**XP_424903.3 (40S ribosomal protein S23), Gallus gallus**

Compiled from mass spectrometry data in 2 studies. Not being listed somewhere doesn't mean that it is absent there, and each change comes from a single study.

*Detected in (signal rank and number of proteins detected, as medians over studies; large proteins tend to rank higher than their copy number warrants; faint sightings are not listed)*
* egg tooth	rank 200 of 1400 (1 study)
* upper beak epithelium	rank 220 of 1500 (1 study)
* DF-1 cells (Gallus gallus with Infectious bursal disease virus)	rank 490 of 2900 (1 study)
* DF-1 cells	rank 600 of 2800 (1 study)